**cul3b Cullin 3 in Danio rerio [B3DIU1]**

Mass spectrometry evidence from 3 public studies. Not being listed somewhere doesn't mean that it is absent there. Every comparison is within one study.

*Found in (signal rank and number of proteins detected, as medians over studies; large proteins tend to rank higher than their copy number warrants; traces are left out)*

* PAC2 cells	no. 2000 of 6400 (1 study)
* larval trunk	no. 2600 of 5700 (1 study)
* sperm	no. 3100 of 4700 (1 study)